## Hsd17b12, Very-long-chain 3-oxoacyl-CoA reductase in Mus musculus (entries 1 to 244 of 489)

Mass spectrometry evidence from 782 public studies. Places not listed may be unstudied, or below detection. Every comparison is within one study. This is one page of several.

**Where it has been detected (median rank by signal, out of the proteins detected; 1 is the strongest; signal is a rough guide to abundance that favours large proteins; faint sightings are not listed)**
  adipose tissue | no. 170 of 6500 (1 study)
  gonadal white adipocytes | no. 210 of 7600 (1 study)
  spinal cord stem cell cultures | no. 200 of 4900 (1 study)
  Pfa1 cells | no. 190 of 4100 (1 study)
  J774A.1 cells | no. 300 of 5900 (1 study)
  splenic red pulp macrophages | no. 320 of 6400 (1 study)
  intestinal crypt (Paneth cell-enriched) | no. 140 of 1000 (1 study)
  Y1 cells | no. 250 of 3400 (1 study)
  liver-recruited macrophages | no. 310 of 4600 (1 study)
  cultured microglia | no. 380 of 7000 (1 study)
  gastric epithelial cells | no. 310 of 4400 (1 study)
  cancer-associated fibroblasts | no. 350 of 5500 (1 study)
  gonadal adipose tissue | no. 380 of 6400 (1 study)
  primary neurons | no. 460 of 9200 (1 study)
  lymph node fibroblastic reticular cells | no. 250 of 2800 (1 study)
  bone marrow-derived dendritic cells | no. 260 of 2900 (2 studies, 220 to 310)
  spinal cord neural stem cells | no. 380 of 5400 (1 study)
  bone marrow-derived dendritic cells (Mus musculus with Murine coronavirus) | no. 280 of 2600 (1 study)
  colon epithelium (Mus musculus with Citrobacter rodentium) | no. 440 of 6300 (1 study)
  RAW264.7 cells (Mus musculus with Streptococcus suis) | no. 300 of 2800 (1 study)
  KP-1 cells | no. 360 of 3600 (1 study)
  paw skin | no. 490 of 6900 (2 studies, 470 to 510)
  IMG microglial cells | no. 530 of 7700 (2 studies, 500 to 550)
  astrocytes | no. 490 of 6800 (2 studies, 330 to 660)
  hippocampal neurons | no. 520 of 7300 (2 studies, 510 to 530)
  brown adipose tissue | no. 380 of 3800 (12 studies, middle half 280 to 570)
  small cell lung cancer cells | no. 470 of 5700 (1 study)
  CT26 cells | no. 290 of 2100 (1 study)
  macrophages | no. 470 of 5500 (2 studies, 440 to 500)
  spinal cord macrophages | no. 580 of 8400 (1 study)
  Hepa 1-6 cells | no. 500 of 6100 (2 studies, 500 to 510)
  Neuro-2a cells | no. 470 of 5200 (4 studies, 290 to 1100)
  AML12 cells | no. 420 of 4100 (3 studies, 370 to 760)
  pulmonary artery smooth muscle cells | no. 310 of 2200 (1 study)
  gonadal white adipose tissue | no. 210 of 1000 (1 study)
  tenocytes | no. 530 of 6200 (1 study)
  Hoxb8-derived macrophages | no. 490 of 5100 (2 studies, 420 to 560)
  dorsal root ganglion | no. 610 of 7900 (3 studies, 400 to 820)
  intestinal epithelial cells | no. 580 of 7300 (1 study)
  hematopoietic progenitor cells | no. 560 of 6600 (1 study)
  MIN6 cells | no. 530 of 5600 (2 studies, 460 to 600)
  small intestine epithelium | no. 470 of 4200 (2 studies, 380 to 550)
  C2C12 cells | no. 570 of 6100 (2 studies, 320 to 810)
  BMA3.1A7 cells | no. 540 of 5500 (1 study)
  preosteoclasts | no. 550 of 5600 (1 study)
  pancreatic cancer cells | no. 630 of 7100 (1 study)
  pericytes | no. 540 of 5000 (1 study)
  cortical cultures | no. 500 of 4200 (1 study)
  forebrain excitatory neurons | no. 530 of 4700 (1 study)
  thoracic aorta | no. 700 of 7900 (1 study)
  Paneth cells (Mus musculus with Salmonella enterica) | no. 540 of 4600 (1 study)
  primary myoblasts | no. 570 of 5000 (2 studies, 460 to 680)
  hepatocytes | no. 500 of 3900 (5 studies, 250 to 2600)
  Paneth cells | no. 540 of 4600 (1 study)
  cortical cultures (Mus musculus with Human alphaherpesvirus 1) | no. 520 of 4100 (1 study)
  mixed forebrain culture | no. 470 of 3300 (1 study)
  embryonic fibroblasts | no. 570 of 4800 (26 studies, middle half 430 to 870)
  MEF cells | no. 590 of 5100 (1 study)
  bone marrow-derived macrophages (Mus musculus with Mycobacterium avium) | no. 380 of 2100 (1 study)
  peritoneal macrophages | no. 680 of 6800 (1 study)
  Hoxb8 progenitor cells | no. 600 of 4800 (1 study)
  lung tumor-derived cells | no. 370 of 1800 (1 study)
  leukemia stem cells | no. 680 of 6100 (2 studies, 660 to 690)
  Hoxb8-FL cells | no. 450 of 2600 (1 study)
  osteoclasts | no. 510 of 3400 (1 study)
  brain endothelial cells | no. 580 of 4300 (5 studies, 360 to 650)
  head | no. 670 of 5800 (1 study)
  activated B cells | no. 790 of 7800 (2 studies, 620 to 960)
  intestinal villus | no. 290 of 1000 (1 study)
  subcutaneous white adipose tissue | no. 700 of 6100 (3 studies, 400 to 840)
  lung adenocarcinoma cells | no. 680 of 5500 (1 study)
  CLU177 cells | no. 580 of 4100 (1 study)
  hematopoietic stem cells | no. 640 of 4900 (2 studies, 510 to 780)
  frontal cortex | no. 610 of 4200 (1 study)
  distal colon | no. 720 of 6000 (1 study)
  alveolar macrophages | no. 590 of 4000 (1 study)
  cortical astrocytes | no. 580 of 3900 (2 studies, 180 to 980)
  proximal colon | no. 720 of 5900 (1 study)
  MutuDC cells | no. 760 of 6400 (1 study)
  bone marrow-derived macrophages | no. 560 of 3600 (13 studies, middle half 450 to 670)
  midbrain | no. 670 of 5100 (1 study)
  cortical neurons | no. 670 of 4900 (9 studies, middle half 550 to 1400)
  back skin | no. 580 of 3600 (1 study)
  B16 cells | no. 730 of 5600 (1 study)
  LM3 cells | no. 760 of 5800 (1 study)
  liver | no. 670 of 4500 (93 studies, middle half 540 to 830)
  sciatic nerve | no. 800 of 6400 (5 studies, 480 to 1300)
  natural killer cells | no. 670 of 4600 (2 studies, 460 to 890)
  stomach | no. 880 of 7700 (3 studies, 760 to 960)
  epididymal white adipose tissue | no. 710 of 4800 (5 studies, 290 to 760)
  back skin dermis | no. 440 of 1900 (1 study)
  immortalized macrophages | no. 610 of 3400 (2 studies, 560 to 660)
  granulosa cells | no. 590 of 3200 (1 study)
  RAW264.7 cells | no. 750 of 5100 (4 studies, 650 to 860)
  pancreatic islets | no. 790 of 5700 (6 studies, 410 to 1500)
  sperm | no. 680 of 4200 (3 studies, 380 to 910)
  EpH4 cells | no. 450 of 1800 (1 study)
  subcutaneous adipose tissue | no. 850 of 6200 (2 studies, 210 to 1500)
  BV-2 cells | no. 850 of 6000 (5 studies, 340 to 1100)
  calvarial osteoblasts | no. 760 of 4800 (1 study)
  fetal liver HSPCs | no. 680 of 3800 (1 study)
  reprogrammed hepatocytes | no. 680 of 3800 (1 study)
  Hoxb8-derived neutrophils | no. 690 of 3900 (1 study)
  Th2 cells | no. 940 of 7200 (2 studies, 570 to 1300)
  MH22a cells | no. 880 of 6300 (1 study)
  gastruloids | no. 800 of 5000 (1 study)
  KPK cells | no. 680 of 3700 (1 study)
  T-cell blasts | no. 730 of 4100 (1 study)
  Pfa1 embryonic fibroblasts | no. 500 of 1900 (1 study)
  kidney tubules | no. 890 of 6100 (2 studies, 750 to 1000)
  MPC3 cells | no. 580 of 2500 (1 study)
  pancreas | no. 960 of 7000 (3 studies, 770 to 1100)
  ear dermis | no. 520 of 2000 (1 study)
  small intestine | no. 910 of 6000 (2 studies, 810 to 1000)
  colon epithelial cells | no. 810 of 4700 (5 studies, 320 to 930)
  inhibitory forebrain neurons | no. 720 of 3800 (1 study)
  fibroblasts | no. 950 of 6400 (2 studies, 860 to 1000)
  microglia | no. 890 of 5600 (10 studies, middle half 690 to 1200)
  spermatogonia | no. 920 of 5900 (2 studies, 860 to 980)
  glomeruli | no. 1200 of 9700 (1 study)
  3T3-L1 adipocytes | no. 660 of 3000 (1 study)
  cytotoxic T cells | no. 990 of 6600 (5 studies, 890 to 1200)
  ileum | no. 760 of 3800 (2 studies, 590 to 930)
  retina | no. 690 of 3100 (15 studies, middle half 540 to 980)
  B16-F10 cells | no. 1100 of 7400 (1 study)
  monocytic MDSCs | no. 540 of 1900 (1 study)
  peritoneal mast cells | no. 860 of 4700 (1 study)
  muscle stem cells | no. 960 of 5900 (2 studies, 710 to 1200)
  intestinal organoids | no. 850 of 4600 (3 studies, 350 to 880)
  muscle satellite cells | no. 660 of 2700 (1 study)
  CD8+ T cells | no. 1000 of 6500 (14 studies, middle half 850 to 1400)
  NIH-3T3 cells | no. 860 of 4600 (8 studies, middle half 580 to 1200)
  colon | no. 750 of 3400 (11 studies, middle half 700 to 940)
  LLC cells | no. 940 of 5500 (1 study)
  GT1-7 cells | no. 780 of 3700 (1 study)
  forepaw | no. 760 of 3500 (1 study)
  large intestine | no. 1100 of 7300 (1 study)
  forebrain | no. 1100 of 7600 (1 study)
  RIL-175 cells | no. 570 of 1900 (1 study)
  cardiac outflow tract | no. 1000 of 6200 (1 study)
  embryonic cerebral cortex | no. 1000 of 6200 (2 studies, 1000 to 1100)
  anterior presomitic mesoderm | no. 1200 of 7500 (1 study)
  thymus | no. 1200 of 7800 (3 studies, 840 to 1900)
  visceral adipose tissue | no. 1100 of 6300 (2 studies, 220 to 1900)
  embryo head | no. 1200 of 7400 (1 study)
  lung fibroblasts | no. 1100 of 7100 (1 study)
  activated T cells | no. 640 of 2300 (1 study)
  preMegE bone marrow progenitors | no. 880 of 4200 (1 study)
  N9 microglia | no. 1100 of 6300 (1 study)
  bone marrow | no. 1100 of 6200 (3 studies, 890 to 2000)
  T cells | no. 1100 of 6100 (3 studies, 720 to 1200)
  somites | no. 1200 of 7500 (1 study)
  kidney medullary cells | no. 890 of 4200 (1 study)
  posterior presomitic mesoderm | no. 1200 of 7400 (1 study)
  bEnd.3 cells | no. 1000 of 5300 (2 studies, 750 to 1300)
  intestinal smooth muscle | no. 440 of 960 (1 study)
  submandibular gland | no. 880 of 3900 (1 study)
  NSC-34 cells | no. 1100 of 6300 (1 study)
  brainstem | no. 1000 of 5000 (2 studies, 720 to 1300)
  aorta | no. 900 of 4000 (4 studies, 800 to 1500)
  tendon | no. 860 of 3600 (1 study)
  nucleus accumbens | no. 1100 of 5400 (1 study)
  C2C12 myotubes | no. 880 of 3700 (4 studies, 420 to 1400)
  NCU10K cells | no. 880 of 3600 (1 study)
  mIMCD-3 cells | no. 1100 of 5100 (2 studies, 840 to 1300)
  bone marrow monocytes | no. 950 of 4100 (1 study)
  cortico-hippocampal neurons | no. 920 of 3800 (1 study)
  mesangial cells | no. 890 of 3500 (1 study)
  spleen B cells | no. 1200 of 5900 (2 studies, 1100 to 1300)
  cerebral microvessels | no. 730 of 2300 (1 study)
  Th17 cells | no. 1000 of 4600 (2 studies, 880 to 1200)
  Ba/F3 cells | no. 1100 of 4900 (3 studies, 1000 to 1200)
  spleen | no. 1200 of 6300 (12 studies, middle half 1000 to 1400)
  embryo | no. 1100 of 5400 (2 studies, 890 to 1400)
  lung | no. 1100 of 5000 (21 studies, middle half 960 to 1500)
  intestine | no. 1200 of 6000 (4 studies, 970 to 1700)
  skin fibroblasts | no. 1100 of 5400 (1 study)
  glomerular endothelial cells | no. 990 of 4000 (1 study)
  preCFU-E bone marrow progenitors | no. 1000 of 4400 (1 study)
  pancreatic cancer organoids | no. 1100 of 5100 (1 study)
  pre-B cells | no. 890 of 3100 (1 study)
  alveolar type 2 cells | no. 980 of 3700 (1 study)
  neural stem cells | no. 1000 of 4000 (3 studies, 490 to 1100)
  TtT/GF cells | no. 710 of 2000 (1 study)
  embryonic stem cells | no. 1100 of 5000 (25 studies, middle half 960 to 1400)
  cardiac endothelial cells | no. 750 of 2100 (1 study)
  cornea | no. 510 of 1000 (2 studies, 440 to 580)
  colon absorptive progenitor cells | no. 660 of 1600 (1 study)
  skin | no. 840 of 2600 (4 studies, 500 to 1700)
  cortex | no. 1100 of 4200 (3 studies, 540 to 1400)
  marginal zone B cells | no. 1200 of 4900 (1 study)
  jejunum | no. 1100 of 4500 (4 studies, 660 to 1600)
  B cells | no. 1300 of 6000 (3 studies, 300 to 3500)
  splenic marginal zone B cells | no. 1200 of 4900 (1 study)
  superior mesenteric artery | no. 820 of 2400 (1 study)
  kidney | no. 1200 of 5100 (26 studies, middle half 960 to 1500)
  cerebral cortex | no. 1300 of 5600 (12 studies, middle half 1200 to 2000)
  testis | no. 1200 of 5200 (9 studies, middle half 960 to 1300)
  circle of Willis | no. 1100 of 4000 (1 study)
  prefrontal cortex | no. 1300 of 5600 (4 studies, 1000 to 1500)
  bone marrow neutrophils | no. 1100 of 4000 (3 studies, 1000 to 1900)
  blood progenitor cells | no. 1600 of 8300 (1 study)
  cecal submucosal edema | no. 800 of 2100 (1 study)
  bone marrow inflammatory monocytes | no. 1400 of 6700 (1 study)
  colon enterocytes | no. 690 of 1500 (1 study)
  corpus callosum | no. 1300 of 5100 (2 studies)
  nucleus pulposus | no. 1200 of 4300 (1 study)
  lung tumor | no. 1300 of 5000 (2 studies, 860 to 1700)
  ovary | no. 1500 of 6900 (2 studies, 1400 to 1500)
  neocortex | no. 1300 of 5100 (1 study)
  liver endothelial cells | no. 1200 of 4100 (1 study)
  aortic root | no. 890 of 2400 (1 study)
  γδT17 cells | no. 1400 of 6100 (1 study)
  retinal progenitor cells | no. 1300 of 4700 (1 study)
  CGR8 cells | no. 1400 of 6000 (1 study)
  AML cells | no. 1400 of 5600 (1 study)
  sublingual gland | no. 1200 of 3900 (1 study)
  prostate | no. 1000 of 3100 (2 studies, 730 to 1400)
  synovial fluid cells | no. 1100 of 3100 (1 study)
  colonic mucus | no. 740 of 1500 (1 study)
  cortical thymic epithelial cells | no. 1000 of 2900 (1 study)
  muscle | no. 1100 of 3500 (2 studies, 990 to 1300)
  brain | no. 1400 of 5200 (38 studies, middle half 1200 to 1700)
  lymph node T cells | no. 1600 of 7000 (1 study)
  naive CD8+ T cells | no. 1300 of 4700 (2 studies, 890 to 1800)
  cortical GFP-negative cells | no. 1200 of 3900 (2 studies, 1200 to 1300)
  hippocampal slice culture | no. 830 of 1800 (1 study)
  spermatocytes | no. 1600 of 7000 (1 study)
  MII oocytes | no. 1400 of 5200 (2 studies, 1300 to 1600)
  ventral tegmental area | no. 1100 of 3200 (1 study)
  cortical projection neurons | no. 760 of 1400 (1 study)
  blood basophils | no. 1200 of 3700 (1 study)
  CD4+ T cells | no. 1700 of 6600 (8 studies, middle half 1400 to 2000)
  kidney glomerulus | no. 1900 of 8800 (1 study)
  pluripotent stem cells | no. 1700 of 7000 (1 study)
  lens | no. 1100 of 3100 (2 studies, 1000 to 1200)
  colon secretory progenitor cells | no. 700 of 1100 (1 study)
  peritoneal exudate cells | no. 1400 of 4700 (1 study)
  primary hepatocytes | no. 1500 of 4900 (2 studies, 710 to 2200)
  hepatoma cells | no. 2000 of 8600 (1 study)
  cerebellum | no. 1300 of 3500 (10 studies, middle half 970 to 1600)
  hippocampus | no. 1400 of 4400 (37 studies, middle half 1100 to 1800)
  cecum | no. 1400 of 4200 (1 study)
  neuroblastoma tumor | no. 1900 of 8200 (2 studies, 1100 to 2800)